PRKAR1A – cAMP-dependent protein kinase type I-alpha regulatory subunit, Homo sapiens (entries 1 to 295 of 1180)

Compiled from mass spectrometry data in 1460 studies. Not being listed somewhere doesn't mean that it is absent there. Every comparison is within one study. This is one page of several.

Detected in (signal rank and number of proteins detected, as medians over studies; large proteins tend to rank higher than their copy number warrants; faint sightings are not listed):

* cultured adipocytes: no. 170 of 6000 (1 study)
* articular chondrocytes: no. 210 of 7200 (1 study)
* skin-derived mast cells: no. 200 of 4100 (1 study)
* SK-MEL-28 cells: no. 270 of 7000 (2 studies, 230 to 310)
* LX-2 cells: no. 310 of 7300 (2 studies, 280 to 350)
* skin mast cells: no. 200 of 2900 (1 study)
* left atrium: no. 270 of 5300 (1 study)
* GAMG cells: no. 320 of 7000 (2 studies, 210 to 440)
* mammary epithelial and breast cancer cell lines: no. 260 of 4300 (1 study)
* right atrium: no. 300 of 5200 (2 studies, 270 to 330)
* SNU-387 cells: no. 330 of 6300 (2 studies, 200 to 460)
* adipose tissue mast cells: no. 230 of 3000 (1 study)
* MD55A3 cells: no. 370 of 7700 (1 study)
* interventricular septum: no. 330 of 5400 (1 study)
* platelets: no. 270 of 3100 (7 studies, 160 to 280)
* left ventricle: no. 350 of 5000 (5 studies, 250 to 610)
* 92-1 cells: no. 270 of 2900 (1 study)
* lymphoma cell lines: no. 480 of 9100 (1 study)
* valve interstitial cells: no. 440 of 7600 (1 study)
* dental pulp stem cells: no. 340 of 4400 (1 study)
* HMC3 cells: no. 460 of 8100 (2 studies, 320 to 600)
* BJ-5ta cells: no. 420 of 6400 (1 study)
* cartilage chondrocytes: no. 290 of 3100 (1 study)
* sperm: no. 260 of 2600 (9 studies, middle half 180 to 300)
* right ventricle myocardium: no. 270 of 2600 (1 study)
* CaOV3 cells: no. 380 of 5000 (1 study)
* HCA2 fibroblasts: no. 240 of 2000 (1 study)
* PC-3 cells: no. 440 of 6400 (9 studies, middle half 360 to 680)
* osteoblasts: no. 460 of 7100 (1 study)
* K029A cells: no. 460 of 6600 (1 study)
* monocytes (Homo sapiens with Zika virus): no. 300 of 2800 (1 study)
* SW1990 cells: no. 480 of 7000 (1 study)
* intermediate monocytes: no. 380 of 4100 (1 study)
* cardiac organoids: no. 440 of 5200 (2 studies, 380 to 490)
* brainstem organoids: no. 330 of 3000 (1 study)
* heart left ventricle: no. 340 of 3100 (5 studies, 230 to 480)
* testis: no. 470 of 5700 (1 study)
* glioma stem cells: no. 520 of 7000 (3 studies, 430 to 1200)
* adrenal gland: no. 500 of 6300 (3 studies, 310 to 740)
* iPSC-derived retinal pigment epithelium: no. 560 of 7600 (1 study)
* intestine: no. 330 of 2600 (1 study)
* iPSC-derived cardiomyocytes: no. 510 of 6000 (7 studies, 240 to 2200)
* iPSC-derived cardioids: no. 450 of 4600 (1 study)
* cardiac endothelial cells: no. 610 of 8400 (1 study)
* HFFF2 cells: no. 550 of 6700 (1 study)
* blood platelets: no. 340 of 2600 (4 studies, 220 to 410)
* Tig120 fibroblasts: no. 400 of 3500 (1 study)
* U251 cells: no. 500 of 5400 (3 studies, 390 to 700)
* monocytes: no. 370 of 2900 (4 studies, 300 to 570)
* stem cell-derived cardiomyocyte aggregates: no. 430 of 4000 (1 study)
* infected red blood cells (Plasmodium falciparum with Homo sapiens): no. 300 of 1900 (1 study)
* A-498 cells: no. 510 of 5300 (2 studies, 410 to 600)
* left ventricle myocardium: no. 360 of 2700 (3 studies, 230 to 410)
* mural thrombus: no. 290 of 1700 (1 study)
* IMR-90 cells: no. 600 of 7500 (1 study)
* soleus muscle: no. 480 of 4700 (2 studies, 290 to 670)
* naive T cells: no. 520 of 5400 (1 study)
* TIG-3 cells: no. 590 of 6700 (1 study)
* occipital artery: no. 470 of 4200 (1 study)
* right atrial appendage: no. 460 of 3900 (1 study)
* CHME3 cells: no. 460 of 3800 (1 study)
* pleura: no. 560 of 5500 (1 study)
* monocyte-derived macrophages: no. 470 of 3900 (10 studies, middle half 350 to 740)
* 451Lu cells: no. 480 of 4000 (1 study)
* neutrophils: no. 420 of 3100 (4 studies, 370 to 710)
* iPSC-derived dopaminergic neurons: no. 720 of 8800 (1 study)
* pericytes (Homo sapiens with Human immunodeficiency virus 1 with Severe acute respiratory syndrome coronavirus 2): no. 630 of 6500 (1 study)
* synovial membrane: no. 650 of 7000 (1 study)
* midbrain organoids: no. 510 of 4400 (2 studies, 350 to 680)
* BT40 cells: no. 530 of 4600 (1 study)
* COR-L24 cells: no. 720 of 8500 (1 study)
* WM239A cells: no. 660 of 7200 (1 study)
* skeletal muscle: no. 360 of 2100 (17 studies, middle half 320 to 400)
* blood: no. 460 of 3400 (1 study)
* CD34+ hematopoietic stem/progenitor cells: no. 660 of 7000 (1 study)
* lung endothelial cells: no. 730 of 8500 (1 study)
* kidney endothelial cells: no. 740 of 8500 (1 study)
* liver sinusoidal endothelial cells: no. 660 of 6800 (1 study)
* lentoid bodies: no. 750 of 8700 (1 study)
* MEL202 R625G-DEG cells: no. 720 of 7900 (1 study)
* endothelial colony forming cells: no. 740 of 8300 (1 study)
* thymus: no. 450 of 3100 (1 study)
* adrenal medulla: no. 410 of 2400 (1 study)
* endothelial cells: no. 540 of 4300 (1 study)
* iPSC-derived endothelial cells: no. 680 of 6700 (1 study)
* mesangial cells: no. 690 of 6800 (1 study)
* pericytes (Homo sapiens with Severe acute respiratory syndrome coronavirus 2): no. 680 of 6500 (1 study)
* cartilage: no. 210 of 620 (1 study)
* dermal fibroblasts: no. 620 of 5300 (10 studies, middle half 460 to 750)
* TT cells: no. 770 of 8100 (1 study)
* cholangiocytes: no. 740 of 7500 (1 study)
* HEL cells: no. 640 of 5500 (1 study)
* gingival fibroblasts (Homo sapiens with Human alphaherpesvirus 1): no. 620 of 5200 (1 study)
* MFM223 and MDA-MB-231 cells: no. 730 of 6900 (1 study)
* liver endothelial cells: no. 810 of 8400 (1 study)
* OKF6/TERT1 cells: no. 570 of 4100 (1 study)
* carotid artery: no. 410 of 2200 (1 study)
* OVSAHO cells: no. 630 of 5000 (1 study)
* DU145 cells: no. 700 of 6200 (2 studies, 450 to 950)
* blood outgrowth endothelial cells: no. 810 of 8300 (1 study)
* skeletal muscle fibers: no. 410 of 2200 (7 studies, 260 to 660)
* pluripotent stem cell-derived neurons: no. 570 of 4100 (1 study)
* BT-549 cells: no. 690 of 5900 (4 studies, 510 to 990)
* UPMM3 cells: no. 510 of 3200 (1 study)
* KMS-34 cells: no. 620 of 4700 (1 study)
* Kasumi-1 cells: no. 600 of 4500 (3 studies, 600 to 1300)
* coronary artery endothelial cells: no. 570 of 3900 (4 studies, 520 to 740)
* blood neutrophils: no. 530 of 3500 (10 studies, middle half 420 to 780)
* foreskin fibroblasts: no. 500 of 3000 (3 studies, 370 to 720)
* MDA-MB-468 cells: no. 680 of 5600 (5 studies, 530 to 1400)
* peripheral blood mononuclear cells: no. 700 of 5900 (5 studies, 400 to 2500)
* semen: no. 330 of 1300 (2 studies, 320 to 330)
* HFFF-TERT fibroblasts (Homo sapiens with human cytomegalovirus): no. 700 of 5800 (1 study)
* temporal artery: no. 600 of 4200 (1 study)
* myocardium: no. 500 of 2800 (1 study)
* HSMM-C3 cells: no. 600 of 4100 (1 study)
* EBC-1 cells: no. 660 of 5000 (2 studies, 620 to 700)
* bone marrow plasma cells: no. 660 of 4900 (2 studies, 570 to 750)
* BxPC-3 cells: no. 540 of 3300 (3 studies, 540 to 960)
* conventional CD4+ T cells: no. 520 of 3000 (1 study)
* heart: no. 500 of 2800 (5 studies, 340 to 750)
* SET-2 cells: no. 730 of 5900 (1 study)
* melanoma: no. 810 of 7300 (3 studies, 790 to 1200)
* OPM-2 cells: no. 860 of 8100 (1 study)
* MO3.13 cells: no. 430 of 2000 (2 studies, 430 to 440)
* memory T cells: no. 720 of 5500 (1 study)
* U-87 MG cells: no. 690 of 5200 (4 studies, 450 to 1100)
* metastatic pancreatic ductal adenocarcinoma tumor: no. 800 of 7000 (1 study)
* NCI-H660 cells: no. 940 of 9500 (1 study)
* ovarian clear cell carcinoma cells: no. 760 of 6100 (1 study)
* skin fibroblasts: no. 620 of 4100 (9 studies, middle half 510 to 780)
* aortic valve: no. 610 of 3800 (1 study)
* HEL92.1.7 cells: no. 750 of 5800 (1 study)
* pancreatic stroma: no. 720 of 5300 (1 study)
* brain endothelial cells: no. 910 of 8500 (1 study)
* KGN cells: no. 630 of 4100 (3 studies, 420 to 710)
* SeAx cells: no. 580 of 3500 (1 study)
* JeKo-1 cells: no. 740 of 5500 (1 study)
* mobilized peripheral blood CD34+ cells: no. 910 of 8300 (1 study)
* mammary xenograft tumor (Homo sapiens with Mus musculus): no. 900 of 8100 (1 study)
* MNT-1 cells: no. 760 of 5800 (2 studies, 460 to 1100)
* AML blasts: no. 710 of 5000 (1 study)
* olfactory neuroepithelial cells: no. 540 of 2900 (1 study)
* BEAS-2B cells: no. 720 of 5100 (2 studies, 600 to 830)
* CA1 region of hippocampus: no. 730 of 5300 (1 study)
* pericytes: no. 810 of 6500 (1 study)
* DAOY cells: no. 780 of 5900 (2 studies, 470 to 1100)
* MRC-5 cells: no. 690 of 4700 (2 studies, 560 to 830)
* femoral artery: no. 610 of 3600 (1 study)
* PNT1A cells: no. 740 of 5300 (1 study)
* H4 cells: no. 730 of 5100 (1 study)
* PC-3 and PC-3M cells: no. 520 of 2600 (1 study)
* sensorimotor cortex: no. 580 of 3200 (1 study)
* NCI-H1650 cells: no. 590 of 3300 (1 study)
* BT-474 cells: no. 790 of 5800 (4 studies, 320 to 1400)
* type 2 skeletal muscle fibers: no. 450 of 1900 (1 study)
* brain microvascular endothelial cells: no. 720 of 4900 (5 studies, 650 to 1200)
* T-ALL cells: no. 720 of 4800 (2 studies, 220 to 1200)
* tumor: no. 820 of 6200 (1 study)
* middle temporal gyrus: no. 590 of 3200 (1 study)
* UPMM2 cells: no. 570 of 3000 (1 study)
* LOUCY cells: no. 630 of 3600 (1 study)
* coronary artery: no. 310 of 880 (1 study)
* OV81.2 cells: no. 880 of 7200 (1 study)
* Ishikawa cells: no. 760 of 5400 (2 studies, 430 to 1100)
* leukemic stem/progenitor cells: no. 930 of 7800 (1 study)
* pancreatic tumor: no. 920 of 7600 (3 studies, 870 to 1500)
* stem cell-derived islets: no. 720 of 4700 (1 study)
* TEX cells: no. 870 of 6800 (1 study)
* SGBS preadipocytes: no. 540 of 2600 (1 study)
* hTERT-BJ-5ta fibroblasts: no. 510 of 2300 (1 study)
* LPS141 cells: no. 860 of 6600 (1 study)
* HMy2.C1R cells: no. 930 of 7700 (1 study)
* iPSC-derived microglia: no. 730 of 4800 (4 studies, 310 to 1200)
* QBI-293 cells: no. 890 of 7000 (1 study)
* KARPAS-45 cells: no. 620 of 3400 (1 study)
* aortic endothelial cells: no. 840 of 6100 (2 studies, 590 to 1100)
* iPSC-derived macrophages: no. 720 of 4500 (4 studies, 640 to 830)
* bone marrow stromal cells: no. 570 of 2800 (2 studies, 530 to 600)
* umbilical vein endothelial cells: no. 780 of 5400 (5 studies, 580 to 1100)
* 1321N1 cells: no. 1100 of 11000 (1 study)
* MRC-5 cells (Homo sapiens with Simian adenovirus Y25 with Severe acute respiratory syndrome coronavirus 2): no. 830 of 5900 (1 study)
* colon submucosa/wall: no. 590 of 3000 (1 study)
* ALL-SIL cells: no. 620 of 3300 (1 study)
* ovarian carcinoma: no. 720 of 4400 (1 study)
* ES-2 cells: no. 750 of 4800 (1 study)
* MOLT-16 cells: no. 630 of 3400 (1 study)
* mature monocyte-derived dendritic cells (Homo sapiens with human herpesvirus 1): no. 670 of 3800 (1 study)
* CD8+ CAR-T cells: no. 870 of 6400 (1 study)
* peripheral blood leukocytes: no. 700 of 4100 (1 study)
* microglia: no. 930 of 7200 (1 study)
* CD3+ T cells: no. 610 of 3100 (1 study)
* ARPE-19 cells: no. 890 of 6600 (2 studies, 750 to 1000)
* OCI-Ly1 cells: no. 980 of 7900 (1 study)
* MOLT-4 cells: no. 820 of 5600 (2 studies, 680 to 960)
* liver spheroids: no. 850 of 5900 (1 study)
* type 1 skeletal muscle fibers: no. 480 of 1900 (1 study)
* WI-38 cells: no. 550 of 2500 (1 study)
* synovial fibroblasts: no. 700 of 4100 (2 studies, 490 to 920)
* dermal lymphatic endothelial cells: no. 750 of 4600 (1 study)
* HUVEC: no. 860 of 6000 (7 studies, 420 to 1200)
* macrophages: no. 670 of 3600 (2 studies, 570 to 770)
* B cells: no. 600 of 2900 (3 studies, 260 to 1200)
* WPMY-1 cells: no. 620 of 3100 (1 study)
* SEM cells: no. 1000 of 8100 (1 study)
* cancer-associated fibroblasts: no. 920 of 6700 (2 studies, 800 to 1000)
* hepatic stellate cells: no. 900 of 6400 (1 study)
* MelJuSo cells: no. 800 of 5000 (2 studies, 480 to 1100)
* bone marrow mesenchymal stromal cells: no. 790 of 4800 (2 studies, 540 to 1000)
* RD cells (Homo sapiens with Enterovirus A71): no. 580 of 2600 (1 study)
* regulatory T cells: no. 630 of 3100 (1 study)
* pancreatic stellate cells: no. 580 of 2600 (2 studies, 560 to 610)
* Ewing sarcoma cells: no. 970 of 7300 (1 study)
* germinal vesicle oocytes: no. 890 of 6000 (1 study)
* iPSC-derived midbrain dopaminergic neurons: no. 940 of 6800 (2 studies, 210 to 1700)
* mature monocyte-derived dendritic cells (Homo sapiens with human herpesvirus 2): no. 710 of 3800 (1 study)
* lens: no. 340 of 880 (2 studies, 310 to 380)
* vertebra bone marrow: no. 850 of 5400 (1 study)
* urinary bladder: no. 780 of 4600 (1 study)
* osteosarcoma cells: no. 970 of 7100 (1 study)
* MEG-01 cells: no. 980 of 7300 (2 studies, 670 to 1300)
* monocyte-derived mature dendritic cells (Homo sapiens with Human alphaherpesvirus 1): no. 720 of 3900 (1 study)
* Burkitt lymphoma tumor: no. 800 of 4900 (1 study)
* amygdala: no. 480 of 1700 (1 study)
* HLE-B3 cells: no. 790 of 4600 (1 study)
* lung microvascular endothelial cells: no. 800 of 4600 (1 study)
* A375R cells: no. 890 of 5600 (1 study)
* HFFF-TERT fibroblasts: no. 980 of 6900 (2 studies, 610 to 1400)
* CD34+ bone marrow cells: no. 760 of 4100 (1 study)
* SD-1 cells: no. 900 of 5700 (1 study)
* meibomian gland carcinoma cells: no. 730 of 3800 (1 study)
* vestibular schwannoma: no. 280 of 530 (1 study)
* iris: no. 630 of 2800 (1 study)
* HFF-1 cells: no. 820 of 4700 (4 studies, 760 to 1000)
* RS4;11 cells: no. 910 of 5800 (1 study)
* 2-cell embryo: no. 940 of 6100 (1 study)
* HSB-2 cells: no. 690 of 3300 (1 study)
* SUP-T1 cells: no. 620 of 2700 (2 studies, 500 to 750)
* mesenchymal stem cells: no. 830 of 4800 (4 studies, 730 to 870)
* OCI-AML3 cells: no. 790 of 4300 (3 studies, 660 to 1100)
* A375 cells: no. 920 of 5800 (15 studies, middle half 700 to 1100)
* iPSC-derived myoblasts: no. 920 of 5700 (1 study)
* seminal plasma: no. 340 of 780 (1 study)
* LP-1 cells: no. 1100 of 8100 (1 study)
* KBM-7 cells: no. 1100 of 7500 (1 study)
* monocyte-derived mature dendritic cells: no. 760 of 3900 (1 study)
* HFFF-TERT fibroblasts (Homo sapiens with Vaccinia virus): no. 1000 of 6900 (2 studies, 640 to 1400)
* CD4+ CAR-T cells: no. 880 of 5100 (1 study)
* MM.1S cells: no. 920 of 5600 (8 studies, middle half 840 to 1000)
* AC16 cells: no. 990 of 6500 (2 studies, 940 to 1000)
* SNU-475 cells: no. 390 of 1000 (1 study)
* infrarenal aorta: no. 590 of 2300 (1 study)
* thoracic aorta: no. 1000 of 6800 (1 study)
* cardiac fibroblasts: no. 700 of 3200 (2 studies, 560 to 830)
* naive B cells: no. 710 of 3300 (2 studies, 700 to 720)
* MDA-MB-231-LM2 cells: no. 920 of 5600 (1 study)
* olfactory bulb: no. 680 of 3000 (2 studies, 550 to 800)
* Hep3B2.1-7 cells: no. 1000 of 6600 (1 study)
* ovarian tumor: no. 1100 of 7300 (3 studies, 1000 to 1100)
* monocyte-derived mature dendritic cells (Homo sapiens with Human alphaherpesvirus 2): no. 770 of 3900 (1 study)
* UT-7 cells: no. 950 of 5900 (1 study)
* SK-OV-3 cells: no. 820 of 4400 (4 studies, 710 to 1100)
* fibroblasts: no. 940 of 5700 (6 studies, 560 to 1900)
* circulating osteoprogenitor cells: no. 660 of 2900 (1 study)
* RC-K8 cells: no. 1100 of 7800 (1 study)
* tumor pericytes: no. 940 of 5600 (1 study)
* CD4+ T cells: no. 900 of 5200 (4 studies, 580 to 1300)
* glioblastoma stem cells: no. 680 of 2900 (2 studies, 560 to 800)
* bone marrow stromal stem cells: no. 760 of 3700 (1 study)
* T24 cells: no. 830 of 4400 (4 studies, 700 to 1200)
* UPMD2 cells: no. 710 of 3200 (1 study)
* bone marrow mesenchymal progenitor cells: no. 740 of 3500 (1 study)
* iPSC-derived podocytes: no. 740 of 3400 (1 study)
* brown adipocytes: no. 700 of 3100 (1 study)
* induced regulatory T cells: no. 750 of 3500 (1 study)
* testicular peritubular cells: no. 640 of 2600 (2 studies, 440 to 840)
* skeletal muscle myotubes: no. 740 of 3400 (2 studies, 680 to 810)
* low-density neutrophils: no. 720 of 3200 (1 study)
* HFF-1 cells (Homo sapiens with Human betaherpesvirus 5): no. 910 of 5100 (1 study)
* Flp-In 293 cells: no. 1100 of 7700 (1 study)
* H226 cells: no. 720 of 3100 (1 study)
* HCT116 cells: no. 920 of 5100 (34 studies, middle half 760 to 1100)
* ECRF24 cells: no. 740 of 3300 (1 study)
* prefrontal cortex: no. 1200 of 8500 (1 study)
* CCRF-CEM cells: no. 780 of 3600 (1 study)
* entorhinal cortex: no. 900 of 4800 (1 study)
* A549 cells (Homo sapiens with Influenza B virus): no. 950 of 5300 (1 study)
* mature monocyte-derived dendritic cells: no. 800 of 3800 (1 study)
* MDA-MB-435 cells: no. 590 of 2000 (1 study)
* JHOC-5 cells: no. 1100 of 6900 (2 studies, 930 to 1200)
* HCC1937 cells: no. 830 of 4100 (1 study)
* muscle-tendon tissue: no. 720 of 3000 (1 study)
* kidney tubulointerstitium: no. 1100 of 6800 (1 study)
* DKFZ-BT66 cells: no. 1000 of 5700 (1 study)
* substantia nigra: no. 920 of 4800 (3 studies, 880 to 1300)